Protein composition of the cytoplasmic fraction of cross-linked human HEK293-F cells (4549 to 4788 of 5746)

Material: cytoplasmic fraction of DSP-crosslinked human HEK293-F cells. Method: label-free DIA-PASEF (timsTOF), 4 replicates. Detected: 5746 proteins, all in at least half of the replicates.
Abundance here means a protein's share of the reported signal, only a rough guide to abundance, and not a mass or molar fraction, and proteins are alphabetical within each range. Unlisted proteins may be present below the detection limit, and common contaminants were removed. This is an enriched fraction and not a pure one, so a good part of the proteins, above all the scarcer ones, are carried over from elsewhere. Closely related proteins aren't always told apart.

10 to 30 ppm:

  A0A6Q8PF18 Tripartite motif-containing protein 2
  ABLIM1
  ACAD10
  ACSS1
  ACTR5
  AGK
  AKTIP
  ALG2
  AMPH
  AP3S2
  APOL2
  APPL2
  ARHGAP29
  ARHGEF6
  ASB3
  ATG101
  ATG2A
  BAD
  BIRC2
  BLOC1S2
  BRD3
  BRIP1
  C2orf49
  CCDC137
  CHKA
  CHN2
  CIAO3
  CMIP
  CNNM3
  CNOT8
  COCH
  CPE
  CREG1
  CTBS
  CUSTOS
  CWC22
  CXADR
  CYB5R4
  DCDC2
  DDX11
  DDX24
  DDX28
  DDX56
  DENND11
  DHRSX
  DNAAF2
  DNAJC1
  DNAJC12
  DPH6
  DPY19L1
  DSN1
  DTL
  DVL3
  EDIL3
  EOGT
  EPB41L5
  EPHX2
  ERCC3
  ERGIC2
  ETNK1
  EXT2
  FAM117B
  FAM83D
  FBXO2
  FDX2
  FEM1A
  FHIP1B
  FKBP14
  FMNL2
  FNBP1L
  FOXRED2
  FRA10AC1
  GCHFR
  GLI2
  GOLIM4
  GTF2H4
  GTPBP6
  HDAC4
  HECTD4
  HERC1
  HUS1
  HYCC1
  HYI
  IBTK
  ICA1
  IFT140
  IFT74
  IFT80
  IMMT
  IMPA2
  INTS7
  IPP
  ITFG1
  ITPR3
  JUN
  KCTD9
  KIAA1191
  KLC3
  KLHL9
  KPTN
  LAMB1
  LARP1B
  LARP6
  LEMD3
  LPCAT2
  LPCAT3
  LSM3
  LSM7
  MADD
  MAGED4
  MAGI1
  MAGI3
  MAN1A1
  MAP2K5
  MAP4K3
  MAPK7
  MCC
  MEN1
  MFAP3
  MFF
  MICOS13
  MKNK1
  MRPL35
  MRPS18A
  MRPS21
  MT1F
  MTERF4
  NAA16
  NAA20
  NAA80
  NDUFB6
  NEDD4
  NKRF
  OBSL1
  OSBPL10
  OSGEPL1
  OTUD5
  PAM
  PARS2
  PHACTR4
  PHF10
  PHLDB1
  PHLDB2
  PHYHD1
  PIK3R1
  PJA1
  PLD1
  PMM1
  PNPLA8
  POLB
  POLG
  POP4
  POTEF
  PRKD1
  PRPF39
  PRXL2B
  PSMG4
  PTDSS1
  PXN
  QSOX2
  RAB27A
  RAB4B
  RAB9B
  RANBP10
  RANBP17
  RANBP6
  RAPGEF6
  RBM38
  RCE1
  RDH10
  RETREG2
  RINL
  RMND5A
  RNF167
  RPP21
  RPS19BP1
  RPS6KB2
  RRP9
  RSAD1
  RTN2
  SEC14L1
  SESN1
  SESTD1
  SFSWAP
  SHROOM2
  SLC7A5
  SLX9
  SMAD1
  SMPD4
  SMPDL3B
  SNTA1
  SNUPN
  SNX19
  SNX8
  SPECC1
  SPG11
  SPPL2A
  STAT2
  STAT6
  SULT1A3/SULT1A4
  SUPT7L
  SVIL
  SYNJ2
  TACC1
  TAF2
  TAF9B
  TANC1
  TBCEL
  TFDP1
  THEM4
  TLCD1
  TMEM245
  TMEM65
  TOX4
  TPX2
  TRA2A
  TRADD
  TRIM27
  TRIM38
  TRRAP
  TSC22D2
  TTC19
  TUT1
  UAP1L1
  UBE2F
  UGT8
  URGCP
  USP4
  UTP15
  VPS28
  WDR45
  WNK2
  WRAP73
  WTAP
  WWC2
  XXYLT1
  ZC3HC1
  ZFP36L2
  ZNF830
  ZSWIM8